Schizosaccharomyces pombe Damage-control phosphatase SPAC806.04c (SPAC806.04c)

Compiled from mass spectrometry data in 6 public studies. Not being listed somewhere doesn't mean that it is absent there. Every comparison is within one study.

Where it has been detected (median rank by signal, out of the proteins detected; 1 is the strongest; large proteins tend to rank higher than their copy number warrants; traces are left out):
* cultured cells — rank 730 of 1800 (4 studies, 520 to 840)

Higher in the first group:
* phosphate-free medium for 4 h vs before starvation [Schizosaccharomyces pombe whole-cell lysates]: 1.4x
* phosphate-free medium for 8 h vs before starvation [Schizosaccharomyces pombe whole-cell lysates]: 1.7x
* phosphate-free medium for 12 h vs before starvation [Schizosaccharomyces pombe whole-cell lysates]: 1.8x
* phosphate-free medium for 24 h vs before starvation [Schizosaccharomyces pombe whole-cell lysates]: 1.7x
* phosphate starvation for 12 h vs phosphate-replete medium [culture medium of Schizosaccharomyces pombe cells grown in defined synthetic medium for 12 h]: 8.2x (n=3)